## Carboxymethylenebutenolidase homolog (CMBL) in Sus scrofa

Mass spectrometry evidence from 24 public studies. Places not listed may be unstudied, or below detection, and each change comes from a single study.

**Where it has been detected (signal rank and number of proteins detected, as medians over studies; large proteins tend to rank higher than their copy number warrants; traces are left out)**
  skeletal muscle [#260 of 1900 (2 studies, 190 to 330)]
  fermented sausage (Sus scrofa with Lactococcus lactis) [#370 of 1900 (1 study)]
  kidney [#500 of 3300 (1 study)]
  pancreas [#850 of 6500 (2 studies, 740 to 970)]
  liver [#660 of 3700 (2 studies, 600 to 720)]
  endometrium [#1000 of 5100 (1 study)]
  pituitary gland [#1200 of 6400 (1 study)]
  oocytes [#660 of 1700 (1 study)]
  lung [#1500 of 6100 (1 study)]
  pancreatic ductal organoids [#1800 of 8300 (1 study)]
  lung [#1100 of 2800 (2 studies, 520 to 1700)]
  right ventricle [#1500 of 5000 (1 study)]
  heart left ventricle [#1100 of 2400 (2 studies, 770 to 1400)]
  cerebral cortex [#1600 of 4600 (1 study)]
  heart [#880 of 1400 (1 study)]
  longissimus dorsi muscle [#1700 of 5100 (1 study)]
  left atrium [#1800 of 5200 (1 study)]
  left ventricle [#1700 of 5000 (1 study)]
  breast [#1200 of 2200 (1 study)]
  right atrium [#1900 of 5200 (1 study)]
  stomach pylorus [#1600 of 3000 (1 study)]
  lung lower lobe [#1700 of 3200 (1 study)]
  distal colon [#1800 of 3200 (1 study)]
  artery [#1400 of 2100 (1 study)]
  lung upper lobe [#1700 of 2900 (1 study)]
  cecum [#1900 of 3500 (1 study)]
  caudate nucleus [#2400 of 5100 (1 study)]
  duodenum [#2000 of 3500 (1 study)]
  jejunum [#2300 of 3500 (1 study)]

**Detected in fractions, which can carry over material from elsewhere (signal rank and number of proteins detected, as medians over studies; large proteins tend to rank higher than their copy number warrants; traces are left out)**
  liver, cytosol [#110 of 1300 (1 study)]
  kidney, cytosol [#210 of 1600 (1 study)]
  liver, microsomes [#410 of 1800 (1 study)]

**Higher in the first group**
  6 months vs 0 months old, large-body Lijiang pigs, in longissimus dorsi muscle of large-body Lijiang pigs: 9.4-fold (n=3)
  6 months vs 0 months old, small-body Lijiang pigs, in longissimus dorsi muscle of small-body Lijiang pigs: 8.4-fold (n=3)

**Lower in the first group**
  Duchenne muscular dystrophy model (DMD exon 52 deletion) vs wild type, in skeletal muscle (tibialis cranialis) of 3.5-month-old pigs: 1.9-fold (n=3)